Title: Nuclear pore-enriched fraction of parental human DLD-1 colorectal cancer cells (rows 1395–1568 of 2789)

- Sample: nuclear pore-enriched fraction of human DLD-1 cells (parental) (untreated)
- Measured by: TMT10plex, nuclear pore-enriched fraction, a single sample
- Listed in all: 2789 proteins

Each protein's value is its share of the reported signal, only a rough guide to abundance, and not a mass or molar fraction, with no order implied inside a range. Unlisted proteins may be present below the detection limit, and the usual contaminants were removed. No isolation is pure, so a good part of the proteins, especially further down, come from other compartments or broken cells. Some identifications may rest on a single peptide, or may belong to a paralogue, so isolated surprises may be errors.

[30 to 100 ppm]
- AAK1 AP2-associated protein kinase 1 [Q2M2I8] | annotated in: cell membrane and membrane
- ACAA2 3-ketoacyl-CoA thiolase, mitochondrial [P42765] | annotated in: mitochondrion
- ACTR1A Alpha-centractin [P61163] | annotated in: cytoplasm and cytoskeleton
- ACTR6 Actin-related protein 6 [Q9GZN1] | annotated in: cytoplasm and cytoskeleton
- ANAPC16 Anaphase-promoting complex subunit 16 [Q96DE5] | annotated in: cytoplasm and nucleus
- ANAPC4 Anaphase-promoting complex subunit 4 [Q9UJX5] | annotated in: nucleus
- AP3D1 AP-3 complex subunit delta-1 [O14617] | annotated in: cytoplasm and Golgi
- APOBEC3C DNA dC->dU-editing enzyme APOBEC-3C [Q9NRW3] | annotated in: nucleus and cytoplasm
- APPL2 DCC-interacting protein 13-beta [Q8NEU8] | annotated in: early endosome membrane and nucleus
- APTX Aprataxin [Q7Z2E3] | annotated in: nucleus and nucleoplasm
- ARHGAP17 Rho GTPase-activating protein 17 [Q68EM7] | annotated in: membrane and cytoplasm
- ARHGAP21 Rho GTPase-activating protein 21 [Q5T5U3] | annotated in: Golgi and cell junction
- ARID4A AT-rich interactive domain-containing protein 4A [P29374] | annotated in: nucleus
- ARPC3 Actin-related protein 2/3 complex subunit 3 [O15145] | annotated in: cytoplasm and cytoskeleton
- ASXL2 Putative Polycomb group protein ASXL2 [Q76L83] | annotated in: nucleus
- ATP1A1 Sodium/potassium-transporting ATPase subunit alpha-1 [P05023] | annotated in: cell membrane and basolateral cell membrane
- AURKB Aurora kinase B [Q96GD4] | annotated in: nucleus and chromosome
- AVEN Cell death regulator Aven [Q9NQS1] | annotated in: endomembrane system
- BABAM1 BRISC and BRCA1-A complex member 1 [Q9NWV8] | annotated in: cytoplasm and nucleus
- BACC1 BPTF-associated chromatin complex component 1 [Q8IXM2] | annotated in: nucleus
- BAZ2B Bromodomain adjacent to zinc finger domain protein 2B [Q9UIF8] | annotated in: nucleus
- BCL7C B-cell CLL/lymphoma 7 protein family member C [Q8WUZ0]
- BEND3 BEN domain-containing protein 3 [Q5T5X7] | annotated in: nucleus and nucleolus
- BRAP BRCA1-associated protein [Q7Z569] | annotated in: cytoplasm
- BUD23 18S rRNA (guanine-N(7))-methyltransferase [O43709] | annotated in: nucleus and nucleoplasm
- CALCOCO2 Calcium-binding and coiled-coil domain-containing protein 2 [Q13137] | annotated in: cytoplasm and perinuclear region
- CAP1 Adenylyl cyclase-associated protein 1 [Q01518] | annotated in: cell membrane
- CCT2 T-complex protein 1 subunit beta [P78371] | annotated in: cytoplasm
- CCT7 T-complex protein 1 subunit eta [Q99832] | annotated in: cytoplasm
- CDC16 Cell division cycle protein 16 homolog [Q13042] | annotated in: cytoplasm and cytoskeleton
- CDC42 Cell division control protein 42 homolog [P60953] | annotated in: cell membrane and cytoplasm
- CDC42BPG Serine/threonine-protein kinase MRCK gamma [Q6DT37] | annotated in: cytoplasm
- CDCA2 Cell division cycle-associated protein 2 [Q69YH5] | annotated in: nucleus
- CEP120 Centrosomal protein of 120 kDa [Q8N960] | annotated in: cytoplasm and cytoskeleton
- CLASRP CLK4-associating serine/arginine rich protein [Q8N2M8] | annotated in: nucleus
- CLK3 Dual specificity protein kinase CLK3 [P49761] | annotated in: nucleus and cytoplasm
- COP1 E3 ubiquitin-protein ligase COP1 [Q8NHY2] | annotated in: nucleus and cytoplasm
- COPB2 Coatomer subunit beta' [P35606] | annotated in: cytoplasm and cytosol
- CRYZL1 Quinone oxidoreductase-like protein 1 [O95825] | annotated in: early endosome
- CS Citrate synthase, mitochondrial [O75390] | annotated in: mitochondrion
- CSNK1G1 Casein kinase I isoform gamma-1 [Q9HCP0] | annotated in: cytoplasm
- CUL4A Cullin-4A [Q13619]
- CUL4B Cullin-4B [Q13620] | annotated in: cytoplasm and nucleus
- CWF19L2 CWF19-like protein 2 [Q2TBE0]
- DCTN4 Dynactin subunit 4 [Q9UJW0] | annotated in: cytoplasm and cytoskeleton
- DDX55 ATP-dependent RNA helicase DDX55 [Q8NHQ9] | annotated in: nucleus and nucleoplasm
- DHX29 ATP-dependent RNA helicase DHX29 [Q7Z478] | annotated in: cytoplasm
- DOT1L Histone-lysine N-methyltransferase, H3 lysine-79 specific [Q8TEK3] | annotated in: nucleus
- DYNC1LI2 Cytoplasmic dynein 1 light intermediate chain 2 [O43237] | annotated in: cytoplasm and cytoskeleton
- DYRK1A Dual specificity tyrosine-phosphorylation-regulated kinase 1A [Q13627] | annotated in: nucleus
- EEA1 Early endosome antigen 1 [Q15075] | annotated in: cytoplasm and early endosome membrane
- EIF3J Eukaryotic translation initiation factor 3 subunit J [O75822] | annotated in: cytoplasm
- EIF6 Eukaryotic translation initiation factor 6 [P56537] | annotated in: cytoplasm and nucleus
- ELL RNA polymerase II elongation factor ELL [P55199] | annotated in: nucleus and cajal body
- ERLIN2 Erlin-2 [O94905] | annotated in: endoplasmic reticulum
- EXOSC5 Exosome complex component RRP46 [Q9NQT4] | annotated in: nucleus and nucleolus
- EXPH5 Exophilin-5 [Q8NEV8]
- FKBP15 FK506-binding protein 15 [Q5T1M5] | annotated in: cytoplasm and cell projection
- FOSL2 Fos-related antigen 2 [P15408] | annotated in: nucleus
- GART Trifunctional purine biosynthetic protein adenosine-3 [P22102]
- GIPC1 PDZ domain-containing protein GIPC1 [O14908] | annotated in: cytoplasm and membrane
- GPC1 Glypican-1 [P35052] | annotated in: cell membrane and endosome
- GTF2F2 General transcription factor IIF subunit 2 [P13984] | annotated in: nucleus
- H1-4 Histone H1.4 [P10412] | annotated in: nucleus and chromosome
- HADHA Trifunctional enzyme subunit alpha, mitochondrial [P40939] | annotated in: mitochondrion
- HCFC2 Host cell factor 2 [Q9Y5Z7] | annotated in: cytoplasm and nucleus
- HDGF Hepatoma-derived growth factor [P51858] | annotated in: nucleus and cytoplasm
- HIRIP3 HIRA-interacting protein 3 [Q9BW71] | annotated in: nucleus
- HSDL2 Hydroxysteroid dehydrogenase-like protein 2 [Q6YN16] | annotated in: peroxisome and mitochondrion
- ICE1 Little elongation complex subunit 1 [Q9Y2F5] | annotated in: nucleus and cajal body
- IGF2BP3 Insulin-like growth factor 2 mRNA-binding protein 3 [O00425] | annotated in: nucleus and cytoplasm
- INCENP Inner centromere protein [Q9NQS7] | annotated in: nucleus and chromosome
- ING3 Inhibitor of growth protein 3 [Q9NXR8] | annotated in: nucleus
- ING5 Inhibitor of growth protein 5 [Q8WYH8] | annotated in: nucleus and chromosome
- INO80C INO80 complex subunit C [Q6PI98] | annotated in: nucleus
- ITPR2 Inositol 1,4,5-trisphosphate-gated calcium channel ITPR2 [Q14571] | annotated in: endoplasmic reticulum and cytoplasmic vesicle
- ITSN2 Intersectin-2 [Q9NZM3] | annotated in: cytoplasm
- JADE1 Protein Jade-1 [Q6IE81] | annotated in: nucleus and chromosome
- KANSL2 KAT8 regulatory NSL complex subunit 2 [Q9H9L4] | annotated in: nucleus and mitochondrion
- KAT8 Histone acetyltransferase KAT8 [Q9H7Z6] | annotated in: nucleus and chromosome
- KIN DNA/RNA-binding protein KIN17 [O60870] | annotated in: nucleus and cytoplasm
- LAMC2 Laminin subunit gamma-2 [Q13753] | annotated in: secreted and extracellular space
- LAS1L Ribosomal biogenesis protein LAS1L [Q9Y4W2] | annotated in: nucleus and nucleolus
- LRCH1 Leucine-rich repeat and calponin homology domain-containing protein 1 [Q9Y2L9] | annotated in: cytoplasm
- LRCH4 Leucine-rich repeat and calponin homology domain-containing protein 4 [O75427] | annotated in: cell membrane
- LSM14B Protein LSM14 homolog B [Q9BX40] | annotated in: cytoplasm and cytoplasmic ribonucleoprotein granule
- MAGT1 Dolichyl-diphosphooligosaccharide--protein glycosyltransferase subunit MAGT1 [Q9H0U3] | annotated in: cell membrane and endoplasmic reticulum
- MED19 Mediator of RNA polymerase II transcription subunit 19 [A0JLT2] | annotated in: nucleus
- MED20 Mediator of RNA polymerase II transcription subunit 20 [Q9H944] | annotated in: nucleus
- MED26 Mediator of RNA polymerase II transcription subunit 26 [O95402] | annotated in: nucleus
- MEN1 Menin [O00255] | annotated in: nucleus
- MICALL2 MICAL-like protein 2 [Q8IY33] | annotated in: cell membrane and cell junction
- MINK1 Misshapen-like kinase 1 [Q8N4C8] | annotated in: cytoplasm and postsynaptic density
- MLF2 Myeloid leukemia factor 2 [Q15773] | annotated in: cytoplasm and nucleus
- MLLT1 Protein ENL [Q03111] | annotated in: nucleus
- MOV10 Helicase MOV-10 [Q9HCE1] | annotated in: cytoplasm and p-body
- MRM3 rRNA methyltransferase 3, mitochondrial [Q9HC36] | annotated in: mitochondrion
- MRTO4 mRNA turnover protein 4 homolog [Q9UKD2] | annotated in: nucleus and nucleolus
- MSL1 Male-specific lethal 1 homolog [Q68DK7] | annotated in: nucleus and nucleoplasm
- MTHFD1L Monofunctional C1-tetrahydrofolate synthase, mitochondrial [Q6UB35] | annotated in: mitochondrion
- MTMR10 Myotubularin-related protein 10 [Q9NXD2]
- NCKIPSD NCK-interacting protein with SH3 domain [Q9NZQ3] | annotated in: nucleus
- NDUFS1 NADH-ubiquinone oxidoreductase 75 kDa subunit, mitochondrial [P28331] | annotated in: mitochondrion
- NFIC Nuclear factor 1 C-type [P08651] | annotated in: nucleus
- NRF1 Nuclear respiratory factor 1 [Q16656] | annotated in: nucleus
- NSMCE3 Non-structural maintenance of chromosomes element 3 homolog [Q96MG7] | annotated in: cytoplasm and nucleus
- NUDT21 Cleavage and polyadenylation specificity factor subunit 5 [O43809] | annotated in: nucleus and cytoplasm
- OLA1 Obg-like ATPase 1 [Q9NTK5] | annotated in: cytoplasm and nucleus
- OTUD4 OTU domain-containing protein 4 [Q01804] | annotated in: cytoplasm and nucleus
- PABPC4 Polyadenylate-binding protein 4 [Q13310] | annotated in: cytoplasm
- PACSIN2 Protein kinase C and casein kinase substrate in neurons protein 2 [Q9UNF0] | annotated in: cytoplasm and cytoskeleton
- PARP9 Protein mono-ADP-ribosyltransferase PARP9 [Q8IXQ6] | annotated in: cytoplasm and cytosol
- PDIA4 Protein disulfide-isomerase A4 [P13667] | annotated in: endoplasmic reticulum and melanosome
- PDIA5 Protein disulfide-isomerase A5 [Q14554] | annotated in: endoplasmic reticulum
- PHF20 PHD finger protein 20 [Q9BVI0] | annotated in: nucleus
- PHF21A PHD finger protein 21A [Q96BD5] | annotated in: nucleus
- PIBF1 Progesterone-induced-blocking factor 1 [Q8WXW3] | annotated in: cytoplasm and cytoskeleton
- PLCD3 1-phosphatidylinositol 4,5-bisphosphate phosphodiesterase delta-3 [Q8N3E9] | annotated in: membrane and cytoplasm
- PLOD3 Multifunctional procollagen lysine hydroxylase and glycosyltransferase LH3 [O60568] | annotated in: rough endoplasmic reticulum and endoplasmic reticulum
- PNO1 RNA-binding protein PNO1 [Q9NRX1] | annotated in: nucleus and nucleolus
- POLD3 DNA polymerase delta subunit 3 [Q15054] | annotated in: cytoplasm and nucleus
- PPP1R21 Protein phosphatase 1 regulatory subunit 21 [Q6ZMI0] | annotated in: early endosome
- PSMA4 Proteasome subunit alpha type-4 [P25789] | annotated in: cytoplasm and nucleus
- PSMA6 Proteasome subunit alpha type-6 [P60900] | annotated in: cytoplasm and nucleus
- PSMD4 26S proteasome non-ATPase regulatory subunit 4 [P55036]
- PTBP3 Polypyrimidine tract-binding protein 3 [O95758]
- PTPN6 Tyrosine-protein phosphatase non-receptor type 6 [P29350] | annotated in: cytoplasm and nucleus
- PYCR2 Pyrroline-5-carboxylate reductase 2 [Q96C36] | annotated in: cytoplasm and mitochondrion
- RAC1 Ras-related C3 botulinum toxin substrate 1 [P63000] | annotated in: cell membrane and melanosome
- RAD51AP1 RAD51-associated protein 1 [Q96B01] | annotated in: chromosome and nucleus
- RALGAPB Ral GTPase-activating protein subunit beta [Q86X10]
- RBM3 RNA-binding protein 3 [P98179] | annotated in: nucleus and cytoplasm
- RFC3 Replication factor C subunit 3 [P40938] | annotated in: nucleus
- RFC5 Replication factor C subunit 5 [P40937] | annotated in: nucleus
- RLF Zinc finger protein Rlf [Q13129] | annotated in: nucleus
- RPS13 Small ribosomal subunit protein uS15 [P62277] | annotated in: cytoplasm and nucleus
- RRS1 Ribosome biogenesis regulatory protein homolog [Q15050] | annotated in: nucleus and nucleolus
- RYBP RING1 and YY1-binding protein [Q8N488] | annotated in: nucleus and cytoplasm
- SCAF4 SR-related and CTD-associated factor 4 [O95104] | annotated in: nucleus
- SDCBP Syntenin-1 [O00560] | annotated in: cell junction and focal adhesion
- SEC16A Protein transport protein Sec16A [O15027] | annotated in: endoplasmic reticulum and Golgi
- SEC24C Protein transport protein Sec24C [P53992] | annotated in: cytoplasmic vesicle and copii-coated vesicle membrane
- SHKBP1 SH3KBP1-binding protein 1 [Q8TBC3] | annotated in: lysosome
- SHMT1 Serine hydroxymethyltransferase, cytosolic [P34896] | annotated in: cytoplasm
- SHTN1 Shootin-1 [A0MZ66] | annotated in: perikaryon and cell projection
- SLC3A2 Amino acid transporter heavy chain SLC3A2 [P08195] | annotated in: apical cell membrane and cell membrane
- SNIP1 Smad nuclear-interacting protein 1 [Q8TAD8] | annotated in: nucleus
- SNX9 Sorting nexin-9 [Q9Y5X1] | annotated in: cytoplasmic vesicle membrane and cell membrane
- SRFBP1 Serum response factor-binding protein 1 [Q8NEF9] | annotated in: cytoplasm and perinuclear region
- SSB Lupus La protein [P05455] | annotated in: nucleus
- ST13 Hsc70-interacting protein [P50502] | annotated in: cytoplasm
- SYNJ2 Synaptojanin-2 [O15056] | annotated in: cytoplasm and cell membrane
- SYT7 Synaptotagmin-7 [O43581] | annotated in: cell membrane and presynaptic cell membrane
- TAF5L TAF5-like RNA polymerase II p300/CBP-associated factor-associated factor 65 kDa subunit 5L [O75529] | annotated in: nucleus
- TAF7 Transcription initiation factor TFIID subunit 7 [Q15545] | annotated in: nucleus
- TAF9B Transcription initiation factor TFIID subunit 9B [Q9HBM6] | annotated in: nucleus
- TAOK3 Serine/threonine-protein kinase TAO3 [Q9H2K8] | annotated in: cytoplasm and cell membrane
- TCP1 T-complex protein 1 subunit alpha [P17987] | annotated in: cytoplasm and cytosol
- TGFB2 Transforming growth factor beta-2 proprotein [P61812] | annotated in: secreted and extracellular space
- TLN1 Talin-1 [Q9Y490] | annotated in: cell projection and ruffle membrane
- TMEM201 Transmembrane protein 201 [Q5SNT2] | annotated in: nucleus and cytoplasm
- TMEM237 Transmembrane protein 237 [Q96Q45] | annotated in: membrane and cell projection
- TOP3B DNA topoisomerase 3-beta-1 [O95985]
- TP53 Cellular tumor antigen p53 [P04637] | annotated in: cytoplasm and nucleus
- TRIM56 E3 ubiquitin-protein ligase TRIM56 [Q9BRZ2] | annotated in: cytoplasm
- TRMT6 tRNA (adenine(58)-N(1))-methyltransferase non-catalytic subunit TRM6 [Q9UJA5] | annotated in: nucleus
- TXNL1 Thioredoxin-like protein 1 [O43396] | annotated in: cytoplasm and nucleus
- USP7 Ubiquitin carboxyl-terminal hydrolase 7 [Q93009] | annotated in: nucleus and cytoplasm
- YTHDF1 YTH domain-containing family protein 1 [Q9BYJ9] | annotated in: cytoplasm and p-body
- ZCCHC8 Zinc finger CCHC domain-containing protein 8 [Q6NZY4] | annotated in: nucleus and nucleoplasm
- ZNF148 Zinc finger protein 148 [Q9UQR1] | annotated in: nucleus
- ZNF451 E3 SUMO-protein ligase ZNF451 [Q9Y4E5] | annotated in: nucleus and pml body
- ZNF608 Zinc finger protein 608 [Q9ULD9]
- ZRANB2 Zinc finger Ran-binding domain-containing protein 2 [O95218] | annotated in: nucleus